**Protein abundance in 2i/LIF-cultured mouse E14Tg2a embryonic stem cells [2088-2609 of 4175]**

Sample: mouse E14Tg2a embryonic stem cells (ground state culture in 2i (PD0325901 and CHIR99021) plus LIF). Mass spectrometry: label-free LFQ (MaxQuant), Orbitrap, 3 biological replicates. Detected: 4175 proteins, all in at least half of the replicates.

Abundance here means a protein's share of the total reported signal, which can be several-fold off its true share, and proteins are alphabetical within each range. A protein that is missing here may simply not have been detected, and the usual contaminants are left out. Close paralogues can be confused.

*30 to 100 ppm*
Gene	Protein id
1810009A15Rik	Q9D937
Abcb7	Q61102
Acadvl	P50544
Acat1	Q8QZT1
Add1	Q9QYC0
Adissp	Q9D1K7
Adpgk	Q8VDL4
Akr7a2	Q8CG76
Ankhd1	E9PUR0
Ap2s1	P62743
Arhgef18	Q6P9R4
Arih1	Q9Z1K5
Arih2	Q9Z1K6
Armc10	Q9D0L7
Atad1	Q9D5T0
Atad2	Q8CDM1
Atad2b	E9Q166
Ate1	Q9Z2A5
Atp2b1	G5E829
Atp6v1d	P57746
Atxn2	O70305
Baiap2	Q8BKX1
Bcam	Q9R069
Bcl2l14	Q9CPT0
Bola1	Q9D8S9
Brca1	P48754
Btaf1	E9QAE3
Bub1b	Q9Z1S0
Ca2	P00920
Cald1	Q8VCQ8
Camk2g	Q923T9
Camsap3	Q80VC9
Capns1	O88456
Carhsp1	Q9CR86
Cbfb	Q08024
Cbl	P22682
Ccdc25	Q78PG9
Ccdc6	D3YZP9
Ccna2	P51943
Cd2ap	Q9JLQ0
Cdc20	Q9JJ66
Cdk4	P30285
Cep131	Q62036
Chd8	Q09XV5
Clasp2	Q8BRT1
Clptm1	Q8VBZ3
Cltb	Q6IRU5
Cnot2	Q8C5L3
Cnot8	Q9D8X5
Cobl	Q5NBX1
Copz1	P61924
Cpt1a	P97742
Crabp1	P62965
Crebbp	P45481
Creld2	Q9CYA0
Csnk1d	Q9DC28
Ctdp1	Q7TSG2
Dcaf8	Q8N7N5
Ddx49	Q4FZF3
Ddx51	Q6P9R1
Ddx52	Q8K301
Denr	Q9CQJ6
Dhrs7b	Q99J47
Dnmt3l	Q9CWR8
Dohh	Q99LN9
Dpf2	Q61103
Dus3l	Q91XI1
Dvl2	Q60838
Dynlt1	P51807
Eci1	P42125
Efhd2	Q9D8Y0
Elavl2/Elavl4	Q60899
Emc1	Q8C7X2
Ercc6l	Q8BHK9
Exosc6	Q8BTW3
Exosc7	Q9D0M0
Exosc8	Q9D753
Fam162a	Q9D6U8
Fbxo22	Q78JE5
Fhl3	Q9R059
Fip1l1	Q9D824
Fkbp2	P45878
Galnt2	Q6PB93
Galnt7	Q80VA0
Gatd1	Q8BFQ8
Gatd3	Q9D172
Gbf1	Q6DFZ1
Git1	Q68FF6
Gk	Q64516
Glb1	P23780
Gls	D3Z7P3
Gltp	Q9JL62
Glul	P15105
Gm17386	F6S6M1
Gnai3	Q9DC51
Gnl1	P36916
Golga2	Q921M4
Golph3	Q9CRA5
Gorasp2	Q99JX3
Gosr1	O88630
Gstm3	P19639
Gtf2b	P62915
Guk1	Q64520
H1-0	P10922
H1f10	Q80ZM5
Haus7	Q8BKT8
Hccs	P53702
Hexb	P20060
Hexim1	Q8R409
Hgs	Q99LI8
Hirip3	Q8BLH7
Hook1	Q8BIL5
Hpcal1	P62748
Hs1bp3	Q3TC93
Ifitm2	Q99J93
Igfbp2	P47877
Imp3	Q921Y2
Irf2bpl	Q8K3X4
Isoc2a	P85094
Ist1	Q9CX00
Jarid2	Q62315
Kcmf1	Q80UY2
Kgd4	Q9CQX8
Kif15	Q6P9L6
Lamp2	P17047
Lancl1	O89112
Lin7c	O88952
Llgl1	Q80Y17
Lmna	P48678
Lpcat3	Q91V01
Lsm7	Q9CQQ8
Ltv1	Q6NSQ7
Mad1l1	Q9WTX8
Man2a1	P27046
Map7	O88735
Mapk3	Q63844
Marcks	P26645
Maz	P56671
Mcam	Q8R2Y2
Mccc1	Q99MR8
Mical1	Q8VDP3
Mnat1	P51949
Mogs	Q80UM7
Mre11	Q61216
Mrpl19	Q9D338
Mrpl21	Q9D1N9
Mrpl37	Q921S7
Mrpl39	Q9JKF7
Mrpl45	Q9D0Q7
Mrpl46	Q9EQI8
Mrpl48	Q8JZS9
Mrps23	Q8VE22
Msi1	Q61474
Msmo1	Q9CRA4
Mtarc2	Q922Q1
Mtmr7	Q9Z2C9
Mtor	Q9JLN9
Myadm	O35682
Mydgf	Q9CPT4
Naa35	Q6PHQ8
Nanog	Q80Z64
Napg	Q9CWZ7
Ndufa6	Q9CQZ5
Ndufb8	Q9D6J5
Ndufs5	Q99LY9
Nelfa	Q8BG30
Nelfcd	Q922L6
Nemf	Q8CCP0
Nif3l1	Q9EQ80
Nol8	Q3UHX0
Nt5dc2	Q91X76
Nup98	Q6PFD9
Orc3	Q9JK30
Orc4	O88708
Osbpl8	B9EJ86
P4ha1	Q60715
Pafah1b2	Q61206
Paox	Q8C0L6
Parg	O88622
Pawr	Q925B0
Pck2	Q8BH04
Pcyox1	Q9CQF9
Pcyt1a	P49586
Pdxk	Q8K183
Pgrmc2	Q80UU9
Phax	Q9JJT9
Phf3	B2RQG2
Pir	Q9D711
Pkp2	Q9CQ73
Plcg1	Q62077
Plcg2	Q8CIH5
Pogz	Q8BZH4
Polr1d	P97304
Polr1g	Q76KJ5
Polr2g	P62488
Ppcs	Q8VDG5
Ppif	Q99KR7
Ppig	A2AR02
Ppil4	Q9CXG3
Ppp1r10	Q80W00
Ppp4r1	Q8K2V1
Prdm16	A2A935
Prdx5	P99029
Prim2	P33610
Prkaca/Prkacb	P05132
Prpf38a	Q4FK66
Prrc1	Q3UPH1
Ptpa	P58389
Ptpn11	P35235
Pwwp3a	Q6DID5
Pycard	Q9EPB4
Pycr1	Q922W5
Pycr3	Q9DCC4
Qki	Q9QYS9
Qrich1	Q3UA37
Rab1b	Q9D1G1
Rab21	P35282
Rab35	Q6PHN9
Rab4a	P56371
Rab9a	Q9R0M6
Rabep2	Q91WG2
Rad51	Q08297
Raf1	Q99N57
Rbm22	Q8BHS3
Rbm26	Q6NZN0
Rhpn2	Q8BWR8
Ric8a	Q3TIR3
Riok2	Q9CQS5
Rnaseh2a	Q9CWY8
Rnaseh2c	Q9CQ18
Rnf17	Q99MV7
Rpap3	Q9D706
Rsf1	E9PWW9
Rybp	Q8CCI5
Sacm1l	Q9EP69
Sars2	Q9JJL8
Sde2	Q8K1J5
Sec24a	Q3U2P1
Setd3	Q91WC0
Sf3b4	Q8QZY9
Sf3b5	Q923D4
Sh3bgrl3	Q91VW3
Sirt1	Q923E4
Skt	A2AQ25
Slfn9	B1ARD6
Sltm	Q8CH25
Slx9	P58468
Smg7	Q5RJH6
Snap23	O09044
Snx12	O70493
Snx6	Q6P8X1
Sp1	O89090
Spag5	Q7TME2
Spc24	Q9D083
Srek1	Q8BZX4
Srp9	P49962
Srpra	Q9DBG7
Supv3l1	Q80YD1
Swi5	Q8K3D3
Tacc3	Q9JJ11
Tarbp2	P97473
Tcf25	Q8R3L2
Terf1	P70371
Tes	P47226
Tfip11	Q9ERA6
Thoc1	Q8R3N6
Thoc5	Q8BKT7
Thoc6	Q5U4D9
Timm23	Q9WTQ8
Tiprl	Q8BH58
Tle3	Q08122
Tma16	Q9CR02
Tmco1	Q921L3
Tmed7	D3YZZ5
Tmed9	Q99KF1
Tmem9	Q9CR23
Tmx3	Q8BXZ1
Tns3	Q5SSZ5
Tomm5	B1AXP6
Trappc8	E9PY51
Trmt2a	Q8BNV1
Trmt61a	Q80XC2
Ttc1	Q91Z38
Ttc27	Q8CD92
Ttf2	Q5NC05
Ubl7	Q91W67
Ubr2	Q6WKZ8
Ubr7	Q8BU04
Ufl1	Q8CCJ3
Ugp2	Q91ZJ5
Unc119b	Q8C4B4
Uqcrh	P99028
Utp11	Q9CZJ1
Utrn	E9Q6R7
Wbp2	P97765
Wdr33	Q8K4P0
Xlr3c/Xlr3b/Xlr3a	Q61806
Ylpm1	Q9R0I7
Yme1l1	O88967
Zc3h14	Q8BJ05
Zcchc8	Q9CYA6
Zscan10	Q3URR7
Zwilch	Q8R060

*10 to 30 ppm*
Gene name	Accession
Aaas	P58742
Aamp	Q3TJ22
Acyp1	P56376
Adgre5	Q9Z0M6
Adk	P55264
Agfg1	Q8K2K6
Aldh3a2	P47740
Anapc5	Q8BTZ4
Ankle2	Q6P1H6
Apeh	Q8R146
Armc8	Q9DBR3
Arvcf	P98203
Atl3	Q91YH5
Atox1	O08997
Atp6v0a1	Q9Z1G4
Aurka	P97477
Aurkc	O88445
Bacc1	Q9DCT6
Basp1	Q91XV3
Bcas3	Q8CCN5
Birc5	O70201
Brwd1	Q921C3
Camk2b	P28652
Ccdc22	Q9JIG7
Ccdc86	Q9JJ89
Cd151	O35566
Cd2bp2	Q9CWK3
Cdk2ap1/Cdk2ap2	O35207
Cenpe	Q6RT24
Cfap20	Q8BTU1
Chchd6	Q91VN4
Chek1	O35280
Chmp1a	Q921W0
Chmp4c	Q9D7F7
Ciao1	Q99KN2
Cks1b	P61025
Coa3	Q9D2R6
Cops8	Q8VBV7
Cox17	P56394
Crk	Q64010
Ctsa	P16675
Cul7	Q8VE73
Cwc15	Q9JHS9
Cyb5r1	Q9DB73
Czib	Q8BHG2
Dazl	Q64368
Dbt	P53395
Dda1	Q9D9Z5
Ddah2	Q99LD8
Ddx41	Q91VN6
Degs1	O09005
Dmap1	Q9JI44
Dnajc21	E9Q8D0
Dnajc3	Q91YW3
Dsp	E9Q557
Ect2	Q07139
Edc3	Q8K2D3
Eif2s3y	Q9Z0N2
Eif4e2	Q0P688
Ell	O08856
Endog	O08600
Epha2	Q03145
Eras	Q7TN89
Eri1	Q7TMF2
Esco2	Q8CIB9
Exosc3	Q7TQK4
Faf2	Q3TDN2
Fam83d	Q9D7I8
Fdxr	Q61578
Fhl1	P97447
Folr1	P35846
Fto	Q8BGW1
Gak	Q99KY4
Gca	Q8VC88
Gcdh	Q60759
Gclc	P97494
Gcsh	Q91WK5
Gemin2	Q9CQQ4
Ghitm	Q91VC9
Gins4	Q99LZ3
Glipr2	Q9CYL5
Gmfb	Q9CQI3
Gnl3l	Q6PGG6
Gpd1l	Q3ULJ0
Gpt2	Q8BGT5
Grsf1	Q8C5Q4
Gsk3b	Q9WV60
Gtf3c1	Q8K284
Haus4	Q8BFT2
Hbs1l	Q69ZS7
Hltf	Q6PCN7
Hmces	Q8R1M0
Ina	P46660
Ints4	Q8CIM8
Ints6	Q6PCM2
Iqcb1	Q8BP00
Kdelr2	Q9CQM2
Klhdc4	Q921I2
LRWD1	Q8BUI3
Lsm14a	Q8K2F8
Mapk14	P47811
Mavs	Q8VCF0
Mcm3ap	Q9WUU9
Mfge8	P21956
Mkrn1	Q9QXP6
Mphosph8	Q3TYA6
Mpi	Q924M7
Mrfap1	Q9CQL7
Mrpl3	Q99N95
Mrpl38	Q8K2M0
Mrpl47	Q8K2Y7
Mrpl58	Q8R035
Mrps18b	Q99N84
Mrps2	Q924T2
Mrps34	Q9JIK9
Mrps35	Q8BJZ4
Mtmr9	Q9Z2D0
Mtr	A6H5Y3
Myo10	F8VQB6
Ncdn	Q9Z0E0
Ncor1	Q60974
Ndufa2	Q9CQ75
Ndufab1	Q9CR21
Ndufb5	Q9CQH3
Ndufb9	Q9CQJ8
Ndufc2	Q9CQ54
Ndufs4	Q9CXZ1
Necap1	Q9CR95
Nfyc	P70353
Noc3l	Q8VI84
Nop9	Q8BMC4
Nt5c3b	Q3UFY7
Nubp1	Q9R060
Nudt4	Q8R2U6
Ociad1	Q9CRD0
Orc5	Q9WUV0
P3h1	Q3V1T4
Pals2	Q9JLB0
Pbk	Q9JJ78
Pdhx	Q8BKZ9
Phc1	Q64028
Phip	Q8VDD9
Pip4k2b	Q80XI4
Pip4k2c	Q91XU3
Pola2	P33611
Polr3b	P59470
Prkaa1	Q5EG47
Prkdc	P97313
Prp4k	Q61136
Prps2	Q9CS42
Ptpn1	P35821
Q6PIU9	Q6PIU9
Rab11fip1	Q9D620
Rab5a	Q9CQD1
Rbbp5	Q8BX09
Rbm38/Rbm24	Q62176
Rdh11	Q9QYF1
Renbp	P82343
Rex1bd	Q9CYZ6
Rheb	Q921J2
Rhox5	P52651
Rnaseh2b	Q80ZV0
Rpf1	Q7TND5
Rraga/Rragb	Q80X95
Rras2	P62071
Rsu1	Q01730
Sap130	Q8BIH0
Scamp3	O35609
Scp2	P32020
Scrib	Q80U72
Sec63	Q8VHE0
Serpinb9b	Q9DAV6
Sfxn1	Q99JR1
Sgo2a	Q7TSY8
Sinhcaf	Q8C8M1
Slc7a1	Q09143
Smap	Q9R0P4
Sord	Q64442
Spout1	Q3UHX9
Sra1	Q80VJ2
Ssr4	Q62186
Strbp	Q91WM1
Stx12	Q9ER00
Supt4h1a/Supt4h1b	P63271
Syne2	Q6ZWQ0
Tbc1d13	Q8R3D1
Tbcc	Q8VCN9
Tet1	Q3URK3
Thada	A8C756
Tkfc	Q8VC30
Tm9sf3	Q9ET30
Tmem209	Q8BRG8
Tmem97	Q8VD00
Tmod3	Q9JHJ0
Toe1	Q9D2E2
Tpm1	E9Q450
Tpp1	O89023
Trappc3	O55013
Trmt10c	Q3UFY8
Trrap	Q80YV3
Tsg101	Q61187
Tst	P52196
Tubgcp2	Q921G8
Txnl4a	P83877
Uba5	Q8VE47
Ubqln2	Q9QZM0
Ung	P97931
Urod	P70697
Usp19	Q3UJD6
Utp25	Q8BTT6
Vps33b	P59016
Washc2	Q6PGL7
Yif1b	Q9CX30
Ythdf1	P59326
Yy1	Q00899
Zmpste24	Q80W54
Zmym4	A2A791
Znf330	Q922H9
Znf593	Q9DB42